Homo sapiens CS – Citrate synthase, mitochondrial [O75390] (entries 1 to 261 of 1307)

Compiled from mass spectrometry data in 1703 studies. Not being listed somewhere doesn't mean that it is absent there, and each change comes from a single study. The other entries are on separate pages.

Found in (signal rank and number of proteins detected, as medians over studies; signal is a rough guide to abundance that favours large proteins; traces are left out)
- mature monocyte-derived dendritic cells  rank 14 of 3800 (1 study)
- prostate tumor orthograft (Homo sapiens with Mus musculus)  rank 17 of 3000 (1 study)
- right ventricle myocardium  rank 18 of 2600 (1 study)
- interventricular septum  rank 26 of 5400 (1 study)
- left ventricle myocardium  rank 35 of 2700 (3 studies, 35 to 220)
- monocyte-derived mature dendritic cells (Homo sapiens with Human alphaherpesvirus 1)  rank 48 of 3900 (1 study)
- monocyte-derived mature dendritic cells  rank 49 of 3900 (1 study)
- cultured adipocytes  rank 61 of 6000 (1 study)
- left ventricle  rank 62 of 5000 (5 studies, 25 to 81)
- temporal cortex  rank 64 of 4800 (2 studies, 60 to 67)
- blood outgrowth endothelial cells  rank 86 of 8300 (1 study)
- kidney endothelial cells  rank 90 of 8500 (1 study)
- lung endothelial cells  rank 91 of 8500 (1 study)
- heart left ventricle  rank 57 of 3100 (5 studies, 41 to 65)
- RH36 cells  rank 67 of 4300 (1 study)
- Merkel cell carcinoma xenograft tumor (Homo sapiens with Mus musculus)  rank 110 of 11000 (1 study)
- RD cells  rank 92 of 7700 (2 studies, 63 to 120)
- liver endothelial cells  rank 97 of 8400 (1 study)
- SW1463 cells  rank 98 of 8600 (1 study)
- left atrium  rank 77 of 5300 (1 study)
- HD-MB03 cells  rank 72 of 4300 (2 studies, 40 to 100)
- CD4+ CAR-T cells  rank 78 of 5100 (1 study)
- occipital artery  rank 71 of 4200 (1 study)
- Flp-In T-REx 293 cells  rank 100 of 8300 (1 study)
- hippocampal graft (Homo sapiens with Mus musculus)  rank 99 of 7600 (1 study)
- right atrial appendage  rank 72 of 3900 (1 study)
- adrenal gland  rank 92 of 6300 (3 studies, 72 to 140)
- brain endothelial cells  rank 110 of 8500 (1 study)
- heart  rank 58 of 2400 (6 studies, 21 to 84)
- pheochromocytoma cells  rank 73 of 3600 (1 study)
- skin tumor  rank 73 of 3500 (2 studies, 39 to 110)
- HEL cells  rank 94 of 5500 (1 study)
- 22Rv1 cells  rank 91 of 5100 (9 studies, middle half 67 to 170)
- colon goblet cells  rank 110 of 6800 (1 study)
- VCaP cells  rank 110 of 6300 (2 studies, 95 to 120)
- transplanted colon organoids  rank 93 of 4700 (1 study)
- chronic lymphocytic leukemia cells  rank 84 of 3800 (3 studies, 68 to 120)
- cardiac endothelial cells  rank 130 of 8400 (1 study)
- OMM2.3 cells  rank 79 of 3300 (1 study)
- LGG275 astrocytoma cells  rank 100 of 5300 (1 study)
- dentate gyrus  rank 98 of 4900 (1 study)
- TT cells  rank 130 of 8100 (1 study)
- cardiac organoids  rank 100 of 5200 (2 studies, 92 to 120)
- MUTZ-3 cells  rank 94 of 4200 (1 study)
- Purkinje cells  rank 85 of 3400 (1 study)
- thoracic aorta  rank 120 of 6800 (1 study)
- EA.hy926 cells  rank 130 of 7900 (2 studies, 100 to 160)
- cerebellum  rank 92 of 3700 (5 studies, 52 to 240)
- brain  rank 100 of 4300 (6 studies, 59 to 190)
- OVSAHO cells  rank 110 of 5000 (1 study)
- pancreatic cancer cells  rank 120 of 6300 (3 studies, 110 to 1600)
- soleus muscle  rank 110 of 4700 (2 studies, 84 to 130)
- cardiac microtissue  rank 93 of 3300 (1 study)
- aortic endothelial cells  rank 130 of 6100 (2 studies, 120 to 140)
- KCNR cells  rank 150 of 8700 (1 study)
- prostate cancer organoids  rank 140 of 7100 (1 study)
- sensorimotor cortex  rank 93 of 3200 (1 study)
- CD8+ CAR-T cells  rank 130 of 6400 (1 study)
- H1299 cells  rank 140 of 7300 (3 studies, 42 to 260)
- HEK293 Flp-In cells  rank 150 of 8400 (1 study)
- iPSC-derived cardiomyocytes  rank 110 of 4600 (8 studies, middle half 76 to 240)
- gingival epithelial cells  rank 57 of 1100 (1 study)
- right atrium  rank 120 of 5200 (2 studies, 65 to 180)
- Mast97 cells  rank 160 of 8700 (1 study)
- MNT-1 cells  rank 130 of 5800 (2 studies, 62 to 200)
- proximal tubular epithelial cells  rank 140 of 6400 (1 study)
- temporal artery  rank 110 of 4200 (1 study)
- gastric cancer cell lines  rank 150 of 7500 (1 study)
- CA1 region of hippocampus  rank 130 of 5300 (1 study)
- MEG-01 cells  rank 150 of 7300 (2 studies, 47 to 260)
- brown adipocytes  rank 99 of 3100 (1 study)
- occipital cortex  rank 110 of 3800 (1 study)
- myocardium  rank 97 of 2800 (1 study)
- prostate cancer cells  rank 120 of 4500 (4 studies, 57 to 330)
- 293T cells (Homo sapiens with Severe acute respiratory syndrome coronavirus 2)  rank 160 of 7600 (1 study)
- entorhinal cortex  rank 130 of 4800 (1 study)
- C3A cells  rank 110 of 3400 (1 study)
- HSMM-C3 cells  rank 120 of 4100 (1 study)
- stem cell-derived cardiomyocyte aggregates  rank 120 of 4000 (1 study)
- perirhinal cortex  rank 130 of 4900 (1 study)
- medulloblastoma tumor  rank 180 of 8300 (1 study)
- granulosa cells  rank 120 of 4000 (4 studies, 85 to 170)
- MAST109 cells  rank 180 of 8700 (1 study)
- frontal cortex  rank 120 of 3500 (6 studies, 34 to 210)
- gingival fibroblasts (Homo sapiens with Human alphaherpesvirus 1)  rank 140 of 5200 (1 study)
- glioma stem cells  rank 160 of 7000 (3 studies, 160 to 280)
- MDA-MB-435 cells  rank 88 of 2000 (1 study)
- BT-474 cells  rank 150 of 5800 (4 studies, 100 to 340)
- HUVEC  rank 150 of 6000 (7 studies, 130 to 350)
- middle temporal gyrus  rank 110 of 3200 (1 study)
- DKFZ-BT66 cells  rank 150 of 5700 (1 study)
- adipocytes  rank 120 of 3700 (2 studies, 87 to 160)
- BE(2)-C cells  rank 150 of 5400 (2 studies, 79 to 220)
- Ewing sarcoma cells  rank 180 of 7300 (1 study)
- adrenal medulla  rank 100 of 2400 (1 study)
- peripheral blood AML blasts  rank 150 of 5500 (1 study)
- skeletal muscle  rank 95 of 2100 (17 studies, middle half 72 to 120)
- NCI-H292 cells  rank 94 of 2000 (1 study)
- HSC-6 cells  rank 120 of 3200 (1 study)
- brainstem  rank 130 of 4000 (1 study)
- T47D cells  rank 140 of 4300 (8 studies, middle half 120 to 260)
- cultured cancer cells  rank 190 of 8300 (1 study)
- H441 cells  rank 180 of 7600 (3 studies, 170 to 270)
- AGS cells  rank 160 of 5300 (3 studies, 110 to 260)
- iPSC-derived midbrain dopaminergic neurons  rank 180 of 6800 (2 studies, 130 to 230)
- subcutaneous adipose tissue  rank 120 of 3100 (4 studies, 44 to 340)
- NCI-H660 cells  rank 210 of 9500 (1 study)
- HepG2 cells  rank 170 of 5800 (21 studies, middle half 120 to 260)
- MDA-MB-415 cells  rank 140 of 4000 (1 study)
- paraganglioma  rank 130 of 3500 (1 study)
- type 1 skeletal muscle fibers  rank 95 of 1900 (1 study)
- neural stem cells  rank 200 of 8400 (2 studies, 170 to 230)
- diffuse intrinsic pontine glioma cells  rank 110 of 2600 (1 study)
- choroid plexus organoids  rank 180 of 6300 (1 study)
- UPMM3 cells  rank 130 of 3200 (1 study)
- Huh7 cells (Homo sapiens with SARS coronavirus)  rank 180 of 6500 (1 study)
- valve interstitial cells  rank 200 of 7600 (1 study)
- LX-2 cells  rank 190 of 7300 (2 studies, 68 to 320)
- rectal cancer  rank 140 of 4000 (1 study)
- type 2 skeletal muscle fibers  rank 98 of 1900 (1 study)
- CD8+ T cell clones  rank 120 of 2800 (1 study)
- differentiated neurons  rank 130 of 3200 (1 study)
- limbal epithelial stem cells  rank 140 of 4100 (1 study)
- iPSC-derived dopaminergic neurons  rank 210 of 8800 (1 study)
- iPSC-derived astrocytes  rank 190 of 6800 (4 studies, 47 to 220)
- Ishikawa cells  rank 170 of 5400 (2 studies, 130 to 200)
- LNCaP cells  rank 160 of 5000 (8 studies, middle half 89 to 220)
- AML blasts  rank 170 of 5800 (2 studies, 160 to 190)
- substantia nigra  rank 130 of 3200 (4 studies, 98 to 250)
- HepAD38 cells  rank 150 of 4400 (1 study)
- differentiated neural progenitor cells  rank 180 of 5900 (1 study)
- naive B cells  rank 130 of 3300 (2 studies, 69 to 200)
- urothelial tumor cells  rank 140 of 3700 (1 study)
- liver metastasis  rank 200 of 7000 (1 study)
- induced hepatocytes  rank 180 of 5900 (1 study)
- cerebral cortex  rank 160 of 4600 (6 studies, 90 to 440)
- iPSC-derived microglia  rank 160 of 4800 (4 studies, 130 to 380)
- UPMM2 cells  rank 130 of 3000 (1 study)
- MKL-1 cells (Homo sapiens with Merkel cell polyomavirus)  rank 150 of 3900 (1 study)
- Calu-3 cells  rank 200 of 7400 (2 studies, 100 to 310)
- KM12SM cells  rank 190 of 6700 (1 study)
- colorectal cancer organoids  rank 160 of 4600 (4 studies, 100 to 920)
- THP-1 cells (Homo sapiens with Semliki Forest virus)  rank 170 of 4900 (1 study)
- 293T cells  rank 180 of 5400 (2 studies, 140 to 210)
- NB1 cells  rank 220 of 8300 (2 studies, 120 to 320)
- WM239A cells  rank 200 of 7200 (1 study)
- parietal cortex  rank 150 of 3700 (1 study)
- LS180 cells  rank 250 of 11000 (1 study)
- KYSE-270 cells  rank 220 of 8300 (1 study)
- lung adenocarcinoma cells  rank 180 of 5600 (3 studies, 77 to 300)
- LS174T cells  rank 170 of 4700 (2 studies, 91 to 250)
- QBI-293 cells  rank 210 of 7000 (1 study)
- AML cells  rank 190 of 5800 (4 studies, 120 to 310)
- COR-L24 cells  rank 230 of 8500 (1 study)
- skeletal muscle fibers  rank 120 of 2200 (7 studies, 75 to 260)
- medulloblastoma  rank 220 of 7700 (2 studies, 170 to 270)
- A673 cells  rank 190 of 5900 (2 studies, 190 to 200)
- Huh7 cells (Homo sapiens with MERS coronavirus)  rank 210 of 6900 (1 study)
- PC-3 cells  rank 190 of 5800 (10 studies, middle half 150 to 280)
- endothelial colony forming cells  rank 230 of 8300 (1 study)
- intrahepatic cholangiocarcinoma cell lines  rank 130 of 2700 (1 study)
- IMR-32 cells  rank 140 of 3200 (1 study)
- jejunal enterocytes  rank 200 of 6200 (1 study)
- HAP1 cells  rank 210 of 7000 (12 studies, middle half 140 to 270)
- iPSC-derived neurons  rank 210 of 6800 (6 studies, 75 to 420)
- MV4-11 cells  rank 200 of 6300 (6 studies, 150 to 540)
- HMy2.C1R cells  rank 230 of 7700 (1 study)
- Ewing sarcoma xenograft tumors (Homo sapiens with Mus musculus)  rank 190 of 5600 (1 study)
- glioblastoma stem cells  rank 140 of 2900 (2 studies, 73 to 210)
- SW480 cells  rank 210 of 6500 (9 studies, middle half 200 to 320)
- U-87 MG cells  rank 190 of 5200 (4 studies, 63 to 310)
- induced neurons  rank 200 of 5900 (5 studies, 110 to 420)
- colorectal tumor  rank 170 of 4000 (5 studies, 140 to 290)
- N/TERT-1 keratinocytes  rank 220 of 6900 (1 study)
- EGI-1 cells  rank 200 of 5800 (1 study)
- HEK293T cells (Homo sapiens with Severe acute respiratory syndrome coronavirus 2)  rank 190 of 5200 (1 study)
- SF188 cells  rank 140 of 2800 (1 study)
- THP-1 macrophages (Homo sapiens with Vaccinia virus)  rank 220 of 7200 (1 study)
- CaOV3 cells  rank 190 of 5000 (1 study)
- hippocampus  rank 170 of 4100 (4 studies, 130 to 320)
- SCC-25 cells  rank 150 of 3300 (1 study)
- bladder cancer cell lines  rank 190 of 4900 (1 study)
- Flp-In 293 cells  rank 240 of 7700 (1 study)
- dermal lymphatic endothelial cells  rank 180 of 4600 (1 study)
- SK-N-BE(2)-C cells  rank 190 of 4700 (1 study)
- KM12C cells  rank 230 of 6800 (1 study)
- CHLA-266 cells  rank 140 of 2700 (1 study)
- imBMEP-A cells  rank 160 of 3500 (1 study)
- SK-MEL-2 cells  rank 220 of 6600 (1 study)
- IMR-90 cells  rank 240 of 7500 (1 study)
- HEK293 cells  rank 200 of 5400 (53 studies, middle half 130 to 260)
- lymphoma cell lines  rank 270 of 9100 (1 study)
- tumor-associated macrophages  rank 190 of 4700 (2 studies, 160 to 220)
- astrocytes (Homo sapiens with Human immunodeficiency virus 1 with Severe acute respiratory syndrome coronavirus 2)  rank 210 of 5600 (1 study)
- sperm  rank 140 of 2600 (9 studies, middle half 120 to 210)
- OMM2.5 cells  rank 170 of 3400 (1 study)
- prefrontal cortex  rank 120 of 1600 (3 studies, 74 to 170)
- iPSC-derived cardiac cells  rank 240 of 6800 (1 study)
- amygdala  rank 120 of 1700 (1 study)
- memory T cells  rank 220 of 5500 (1 study)
- CD4+ T cells  rank 210 of 5200 (4 studies, 130 to 280)
- endometrium  rank 180 of 4000 (1 study)
- pluripotent stem cells  rank 220 of 5600 (1 study)
- peripheral blood leukemia cells  rank 220 of 5600 (3 studies, 150 to 250)
- astrocytes (Homo sapiens with Severe acute respiratory syndrome coronavirus 2)  rank 220 of 5600 (1 study)
- H460 cells  rank 200 of 4800 (2 studies, 150 to 260)
- colorectal adenoma  rank 210 of 5200 (2 studies, 200 to 230)
- HMC3 cells  rank 270 of 8100 (2 studies, 160 to 370)
- PSN1 cells  rank 280 of 8900 (1 study)
- H4 cells  rank 210 of 5100 (1 study)
- intestinal epithelial cell monolayers  rank 220 of 5500 (1 study)
- retina  rank 190 of 4100 (2 studies, 150 to 230)
- 92-1 cells  rank 160 of 2900 (1 study)
- Huh7 xenograft tumor (Homo sapiens with Mus musculus)  rank 200 of 4400 (1 study)
- high-grade glioma  rank 180 of 3500 (2 studies, 86 to 270)
- medulla oblongata  rank 160 of 2900 (1 study)
- A549 cells (Homo sapiens with Human adenovirus C serotype 5)  rank 230 of 5600 (1 study)
- DU145 cells  rank 240 of 6200 (2 studies)
- epithelial cells  rank 160 of 2900 (1 study)
- SU.86.86 cells  rank 270 of 7900 (1 study)
- T-REx-293 cells  rank 260 of 7100 (2 studies, 240 to 280)
- SK-N-BE(2) cells  rank 250 of 6600 (2 studies, 200 to 290)
- mature monocyte-derived dendritic cells (Homo sapiens with human herpesvirus 2)  rank 190 of 3800 (1 study)
- CuFi-5 cells  rank 190 of 3700 (1 study)
- U1 cells (Homo sapiens with Human immunodeficiency virus 1)  rank 250 of 6400 (1 study)
- tumor pericytes  rank 230 of 5600 (1 study)
- brain parenchyma  rank 74 of 570 (1 study)
- NCI-H2030 cells  rank 230 of 5600 (2 studies, 220 to 240)
- ReN-derived astrocytes  rank 150 of 2300 (1 study)
- acute myeloid leukemia cells  rank 200 of 4300 (1 study)
- Ramos cells  rank 210 of 4500 (5 studies, 160 to 310)
- PEO1 cells  rank 250 of 6300 (1 study)
- temporal lobe  rank 200 of 3800 (1 study)
- myospheres  rank 160 of 2500 (1 study)
- PNT1A cells  rank 230 of 5300 (1 study)
- ovarian tumor  rank 270 of 7300 (3 studies, 93 to 330)
- gastric tumor tissue  rank 120 of 1500 (1 study)
- UMRC-2 cells  rank 160 of 2400 (1 study)
- LNCaP AI cells  rank 260 of 6700 (1 study)
- liver sinusoidal endothelial cells  rank 260 of 6800 (1 study)
- HT-29 cells  rank 270 of 7100 (6 studies, 70 to 950)
- Expi293F cells  rank 190 of 3400 (1 study)
- glioblastoma  rank 190 of 3400 (8 studies, middle half 160 to 260)
- NUGC cells  rank 150 of 2200 (1 study)
- regulatory T cells  rank 180 of 3100 (1 study)
- OKF6/TERT1 cells  rank 210 of 4100 (1 study)
- myotubes  rank 160 of 2500 (3 studies, 140 to 400)
- JHOC-5 cells  rank 270 of 6900 (2 studies, 140 to 400)
- dorsolateral prefrontal cortex  rank 180 of 2800 (1 study)
- ME-1 cells  rank 250 of 5800 (1 study)
- kidney tubular epithelial cells  rank 320 of 9200 (1 study)
- SIG-M5 cells  rank 250 of 5800 (1 study)
- DKFZ-BT40 cells  rank 250 of 5600 (1 study)
- MCF7 cells  rank 210 of 4100 (38 studies, middle half 150 to 330)
- pelvis bone marrow  rank 240 of 5500 (1 study)
- lung tumor  rank 230 of 4700 (5 studies, 190 to 520)
- SET-2 cells  rank 260 of 5900 (1 study)
- HCC1937 cells  rank 210 of 4100 (1 study)
- UPMD2 cells  rank 190 of 3200 (1 study)
- motor cortex  rank 180 of 3000 (1 study)
- SK-MEL-28 cells  rank 280 of 7000 (2 studies, 130 to 430)